## LCY1, Lycopene beta cyclase, chloroplastic, Arabidopsis thaliana

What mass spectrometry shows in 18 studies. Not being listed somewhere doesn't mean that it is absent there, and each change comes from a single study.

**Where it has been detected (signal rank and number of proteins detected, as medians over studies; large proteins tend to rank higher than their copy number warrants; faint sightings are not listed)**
  rosette	#2200 of 4600 (2 studies, 2100 to 2400)
  shoot	#2300 of 4100 (2 studies, 2000 to 2500)
  seedling	#2600 of 4700 (7 studies, 2100 to 4100)
  whole plant	#3200 of 4900 (3 studies, 2500 to 4600)

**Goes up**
  seedlings of Arabidopsis thaliana Col-0 | clpc1 mutant vs wild type | 2.4x (n=3)
  whole seedlings of Arabidopsis thaliana Col-0 grown 3 days in the dark | 24 h white light vs 0 h (etiolated) | 4.8x (n=3)
  whole seedlings of Arabidopsis thaliana Col-0 grown 3 days in the dark | 48 h white light vs 0 h (etiolated) | 14x (n=3)
  whole seedlings of Arabidopsis thaliana Col-0 grown 3 days in the dark | 72 h white light vs 0 h (etiolated) | 17x (n=3)
  whole seedlings of Arabidopsis thaliana Col-0 grown 3 days in the dark | 96 h white light vs 0 h (etiolated) | 19x (n=3)

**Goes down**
  seedlings of Arabidopsis thaliana Col-0 | 150 mM NaCl for 2 days vs untreated, in Col-0 | 3.2x (n=3)
  seedlings of Arabidopsis thaliana bes1-D mutant | 150 mM NaCl for 2 days vs untreated, in bes1-D | 2.5x (n=3)
  12-day-old Arabidopsis thaliana seedlings | snap33-1 mutant vs wild type | 2x (n=3)
  Arabidopsis thaliana Col-0 plants | carbon starvation vs control with carbon | 4.6x (n=4)
  Arabidopsis thaliana Col-0 plants | nitrogen starvation vs control with nitrogen | quantified only in control (n=4)
  Arabidopsis thaliana plants | carbon starvation vs control with carbon, in atg5 knockout | quantified only in atg5 control (n=4)
  Arabidopsis thaliana plants | carbon starvation vs control with carbon, in atg7 knockout | 8x (n=4); this study has 2 more such comparisons

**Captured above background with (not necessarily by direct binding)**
  click-enriched newly synthesized proteins from Arabidopsis thaliana seedlings | AHA-labelled click enrichment vs no-AHA control | 2.3x (n=4)